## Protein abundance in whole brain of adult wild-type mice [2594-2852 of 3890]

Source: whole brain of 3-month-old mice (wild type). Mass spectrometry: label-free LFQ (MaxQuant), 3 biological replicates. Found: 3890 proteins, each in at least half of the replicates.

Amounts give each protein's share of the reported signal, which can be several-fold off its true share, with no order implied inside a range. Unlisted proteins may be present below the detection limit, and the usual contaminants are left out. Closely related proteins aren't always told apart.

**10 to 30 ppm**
2310061I04Rik – Protein 2310061I04Rik
Abcf1 – ATP-binding cassette sub-family F member 1
Abhd17b – Alpha/beta hydrolase domain-containing protein 17B
Ache – Acetylcholinesterase
Acp6 – Lysophosphatidic acid phosphatase type 6
Adam10 – Disintegrin and metalloproteinase domain-containing protein 10
Adck1 – AarF domain-containing protein kinase 1
Adgrb3 – Adhesion G protein-coupled receptor B3
Agpat5 – 1-acyl-sn-glycerol-3-phosphate acyltransferase epsilon
Ahi1 – Jouberin
Aifm3 – Apoptosis-inducing factor 3
Akap7 – A-kinase anchor protein 7 isoform gamma
Ampd3 – AMP deaminase 3
Ankmy2 – Ankyrin repeat and MYND domain-containing protein 2
Ankrd29 – Protein Ankrd29
Anln – Anillin
Ap3m1 – AP-3 complex subunit mu-1
Aplp1 – Amyloid beta precursor like protein 1
Apoa4 – Apolipoprotein A-IV
Arfgef3 – Brefeldin A-inhibited guanine nucleotide-exchange protein 3
Arhgap23 – Rho GTPase-activating protein 23
Arl6 – ADP-ribosylation factor-like protein 6
Arl6ip1 – ADP-ribosylation factor-like protein 6-interacting protein 1
Atg4b – Cysteine protease ATG4B
Bag1 – BAG family molecular chaperone regulator 1
Bcr – Breakpoint cluster region protein
Birc6 – Dual E2 ubiquitin-conjugating enzyme/E3 ubiquitin-protein ligase BIRC6
Bola1 – BolA-like protein 1
C1qa – Complement C1q subcomponent subunit A
C2cd5 – C2 domain-containing protein 5
Cacnb3 – Voltage-dependent L-type calcium channel subunit beta-3
Cald1 – Caldesmon 1
Camk2n1 – Calcium/calmodulin-dependent protein kinase II inhibitor 1
Cav1 – Caveolin-1
Cbr3 – Carbonyl reductase [NADPH] 3
Cbs – Cystathionine beta-synthase
Ccdc127 – Coiled-coil domain-containing protein 127
Cdc42bpa – Serine/threonine-protein kinase MRCK alpha
Cetn2 – Centrin-2
Cfap418 – Cilia- and flagella-associated protein 418
Clec2l – C-type lectin domain family 2 member L
Clns1a – Methylosome subunit pICln
Commd9 – COMM domain-containing protein 9
Cops7b – COP9 signalosome complex subunit 7b
Coq3 – Ubiquinone biosynthesis O-methyltransferase, mitochondrial
Coro2a – Coronin-2A
Cplx3 – Complexin-3
Cpne2 – Copine-2
Cpt1c – Palmitoyl thioesterase CPT1C
Crocc – Rootletin
Csdc2 – Cold shock domain-containing protein C2
Csnk1a1 – Casein kinase I isoform alpha
Cstf2/Cstf2t – Cleavage stimulation factor subunit 2
Ctbp2 – C-terminal-binding protein 2
Ctnna3 – Catenin alpha-3
Cyp2d22 – Cytochrome P450 CYP2D22
Dad1 – Dolichyl-diphosphooligosaccharide--protein glycosyltransferase subunit DAD1
Dao – D-amino-acid oxidase
Dap3 – Small ribosomal subunit protein mS29
Dctn6 – Dynactin subunit 6
Ddx3y – ATP-dependent RNA helicase DDX3Y
Denr – Density-regulated protein
Dhrs7 – Dehydrogenase/reductase SDR family member 7
Diaph1 – Protein diaphanous homolog 1
Dlgap2 – Disks large-associated protein 2
Dmd – Dystrophin
Dmxl1 – DmX-like protein 1
Dnah7a – Protein Dnah7a
Dnajc13 – DnaJ heat shock protein family (Hsp40) member C13
Dnajc8 – DnaJ homolog subfamily C member 8
Dock4 – Dedicator of cytokinesis protein 4
Efr3a – Protein EFR3 homolog A
Eif5b – Eukaryotic translation initiation factor 5B
Eif6 – Eukaryotic translation initiation factor 6
Elp2 – Elongator complex protein 2
Elp3 – Elongator complex protein 3
Emb – Embigin
Erc1 – ELKS/Rab6-interacting/CAST family member 1
Etnppl – Ethanolamine-phosphate phospho-lyase
Faim2 – Protein lifeguard 2
Fam131b – Protein FAM131B
Fcsk – L-fucose kinase
Fhl1 – Four and a half LIM domains protein 1
Fmn2 – Formin-2
Fmnl2/Fmnl3 – Formin-like protein 2
Fsd1l – FSD1-like protein
Fxn – Frataxin, mitochondrial
Gabrb3 – Gamma-aminobutyric acid receptor subunit beta-3
Gcat – 2-amino-3-ketobutyrate coenzyme A ligase, mitochondrial
Get4 – Golgi to ER traffic protein 4 homolog
Ggact – Gamma-glutamylaminecyclotransferase
Ggct – Gamma-glutamylcyclotransferase
Glyr1 – Cytokine-like nuclear factor N-PAC
Gmppa – Mannose-1-phosphate guanylyltransferase regulatory subunit alpha
Habp4 – Intracellular hyaluronan-binding protein 4
Haghl – Hydroxyacylglutathione hydrolase-like protein
Hdac6 – Protein deacetylase HDAC6
Hddc2 – 5'-deoxynucleotidase HDDC2
Hdhd3 – Haloacid dehalogenase-like hydrolase domain-containing protein 3
Hexa – Beta-hexosaminidase subunit alpha
Hip1 – Huntingtin-interacting protein 1
Homer2 – Homer protein homolog 2
Igkc – Immunoglobulin kappa constant
Ilk – Scaffold protein ILK
Iqgap1 – Ras GTPase-activating-like protein IQGAP1
Isca1 – Iron-sulfur cluster assembly 1 homolog, mitochondrial
Ist1 – IST1 homolog
Itgb1 – Integrin beta-1
Itgb8 – Integrin beta-8
Itih3 – Inter-alpha-trypsin inhibitor heavy chain H3
Itm2c – Integral membrane protein 2C
Itpr3 – Inositol 1,4,5-trisphosphate-gated calcium channel ITPR3
Kiaa1549 – UPF0606 protein KIAA1549
Kif4 – Chromosome-associated kinesin KIF4
Kpna6 – Importin subunit alpha-7
Kyat3 – Kynurenine--oxoglutarate transaminase 3
Lama5 – Laminin subunit alpha-5
Lamtor2 – Ragulator complex protein LAMTOR2
Letmd1 – LETM1 domain-containing protein 1
Lin7b – Protein lin-7 homolog B
Lmtk3 – Serine/threonine-protein kinase LMTK3
Lrrc4b – Leucine-rich repeat-containing protein 4B
Lsm12 – Protein LSM12
Lsm4 – U6 snRNA-associated Sm-like protein LSm4
Luc7l2 – Putative RNA-binding protein Luc7-like 2
Lzic – Protein LZIC
Map2k2 – Dual specificity mitogen-activated protein kinase kinase 2
Mesd – LRP chaperone MESD
Mettl7a1 – MCG20149, isoform CRA_a
Mfn1 – Mitofusin-1
Mical3 – [F-actin]-monooxygenase MICAL3
Micos10 – MICOS complex subunit Mic10
Mms19 – MMS19 nucleotide excision repair protein homolog
Mri1 – Methylthioribose-1-phosphate isomerase
Mrps6 – Small ribosomal subunit protein bS6m
Mtmr9 – Myotubularin-related protein 9
Mydgf – Myeloid-derived growth factor
Myg1 – MYG1 exonuclease
Nagk – N-acetyl-D-glucosamine kinase
Nck2 – Cytoplasmic protein NCK2
Ndel1 – Nuclear distribution protein nudE-like 1
Ndufaf4 – NADH dehydrogenase [ubiquinone] 1 alpha subcomplex assembly factor 4
Neo1 – Neogenin
Nrxn2 – Neurexin-2
Nt5m – 5'(3')-deoxyribonucleotidase, mitochondrial
Nudt9 – ADP-ribose pyrophosphatase, mitochondrial
Nup205 – MCG21756, isoform CRA_b
Nup93 – Nuclear pore complex protein Nup93
Opalin – Opalin
Osbpl2 – Oxysterol-binding protein-related protein 2
Osgep – tRNA N6-adenosine threonylcarbamoyltransferase
Oxsm – 3-oxoacyl-[acyl-carrier-protein] synthase, mitochondrial
Pabpc4 – Poly(A) binding protein, cytoplasmic 4
Pabpn1 – Polyadenylate-binding protein 2
Pank4 – 4'-phosphopantetheine phosphatase
Pdlim5 – PDZ and LIM domain protein 5
Pdxdc1 – Pyridoxal-dependent decarboxylase domain-containing protein 1
Pgam2 – Phosphoglycerate mutase 2
Pgs1 – CDP-diacylglycerol--glycerol-3-phosphate 3-phosphatidyltransferase, mitochondrial
Pik3c3 – Phosphatidylinositol 3-kinase catalytic subunit type 3
Pisd – Phosphatidylserine decarboxylase proenzyme, mitochondrial
Pithd1 – PITH domain-containing protein 1
Pkp4 – Plakophilin-4
Plbd2 – Putative phospholipase B-like 2
Plxnc1 – Plexin-C1
Ppm1g – Protein phosphatase 1G
Ppp2r2d/Ppp2r2b – Serine/threonine-protein phosphatase 2A 55 kDa regulatory subunit B delta isoform
Ppp6r2 – Serine/threonine-protein phosphatase 6 regulatory subunit 2
Ppp6r3 – Serine/threonine-protein phosphatase 6 regulatory subunit 3
Prkab2 – 5'-AMP-activated protein kinase subunit beta-2
Prkra – Interferon-inducible double-stranded RNA-dependent protein kinase activator A
Prps2 – Ribose-phosphate pyrophosphokinase 2
Psme3 – Proteasome activator complex subunit 3
Ptp4a2 – Protein tyrosine phosphatase type IVA 2
Ptpmt1 – Phosphatidylglycerophosphatase and protein-tyrosine phosphatase 1
Ptrh2 – Peptidyl-tRNA hydrolase 2, mitochondrial
Rab39b – Ras-related protein Rab-39B
Rabggtb – Geranylgeranyl transferase type-2 subunit beta
Rac3 – Ras-related C3 botulinum toxin substrate 3
Ralb – Ras-related protein Ral-B
Rcc1 – Regulator of chromosome condensation
Rcc2 – Protein RCC2
Reps2 – RalBP1-associated Eps domain-containing protein 2
Rfk – Riboflavin kinase
Rgs10 – Regulator of G-protein signaling 10
Rgs14 – Regulator of G-protein signaling 14
Ric8a – Chaperone Ric-8A
Rilpl1 – RILP-like protein 1
Rnps1 – RNA-binding protein with serine-rich domain 1
Rpl36a – Large ribosomal subunit protein eL42
Rps6ka5 – Ribosomal protein S6 kinase alpha-5
S100a5 – Protein S100-A5
Sart3 – Spliceosome associated factor 3, U4/U6 recycling protein
Scn1b – Sodium channel regulatory subunit beta-1
Scyl1 – N-terminal kinase-like protein
Sdc3 – Syndecan-3
Serpina1d – Alpha-1-antitrypsin 1-4
Sestd1 – SEC14 domain and spectrin repeat-containing protein 1
Sf3a2 – Splicing factor 3A subunit 2
Shisa7 – Protein shisa-7
Sipa1l1 – Signal-induced proliferation-associated 1-like protein 1
Slc25a20 – Mitochondrial carnitine/acylcarnitine carrier protein
Slc25a27 – Mitochondrial uncoupling protein 4
Slc39a7 – Zinc transporter SLC39A7
Slc4a7 – Sodium bicarbonate cotransporter 3
Slc9a6 – Sodium/hydrogen exchanger 6
Smarca2/Smarca4 – SWI/SNF-related matrix-associated actin-dependent regulator of chromatin subfamily A member 2
Smdt1 – Essential MCU regulator, mitochondrial
Spag9 – C-Jun-amino-terminal kinase-interacting protein 4
Spta1 – Spectrin alpha chain, erythrocytic 1
Srp72 – Signal recognition particle subunit SRP72
Srsf6 – Serine/arginine-rich splicing factor 6
Ssr1 – Translocon-associated protein subunit alpha
Stat3 – Signal transducer and activator of transcription 3
Stim1 – Stromal interaction molecule 1
Stk38l – Serine/threonine-protein kinase 38-like
Strip1 – Striatin-interacting protein 1
Stt3b – Dolichyl-diphosphooligosaccharide--protein glycosyltransferase subunit STT3B
Supv3l1 – ATP-dependent RNA helicase SUPV3L1, mitochondrial
Sv2c – Synaptic vesicle glycoprotein 2C
Svip – Small VCP/p97-interacting protein
Synrg – Synergin gamma
Tamm41 – Phosphatidate cytidylyltransferase, mitochondrial
Tango2 – Transport and Golgi organization 2 homolog
Taok1 – Serine/threonine-protein kinase TAO1
Tbce – Tubulin-specific chaperone E
Tcerg1 – Transcription elongation regulator 1
Tdrkh – Tudor and KH domain-containing protein
Tgm2 – Protein-glutamine gamma-glutamyltransferase 2
Th – Tyrosine 3-monooxygenase
Thumpd1 – THUMP domain-containing protein 1
Timm10b – Mitochondrial import inner membrane translocase subunit Tim10 B
Timm22 – Mitochondrial import inner membrane translocase subunit Tim22
Tmem35a – Novel acetylcholine receptor chaperone
Top1 – DNA topoisomerase 1
Traf3 – TNF receptor-associated factor 3
Trappc4 – Trafficking protein particle complex subunit 4
Trappc9 – Trafficking protein particle complex subunit 9
Trmt112 – Multifunctional methyltransferase subunit TRM112-like protein
Tsc1 – Hamartin
Ttll12 – Tubulin--tyrosine ligase-like protein 12
Ttn – Titin
Uap1l1 – UDP-N-acetylhexosamine pyrophosphorylase-like protein 1
Ubxn1 – UBX domain-containing protein 1
Umps – Uridine 5'-monophosphate synthase
Usp12/Usp46 – Ubiquitin carboxyl-terminal hydrolase 12
Vamp3 – Vesicle-associated membrane protein 3
Vmp1 – Vacuole membrane protein 1
Vps25 – Vacuolar protein-sorting-associated protein 25
Vps35l – VPS35 endosomal protein-sorting factor-like
Vps37c – Vacuolar protein sorting-associated protein 37C
Vps4b – Vacuolar protein sorting-associated protein 4B
Washc4 – WASH complex subunit 4
Wdfy3 – WD repeat and FYVE domain-containing protein 3
Wdr20 – MCG14935, isoform CRA_a
Yars2 – Tyrosine--tRNA ligase, mitochondrial
Zfyve1 – Zinc finger FYVE domain-containing protein 1
Zmpste24 – CAAX prenyl protease 1 homolog
Znf207 – BUB3-interacting and GLEBS motif-containing protein ZNF207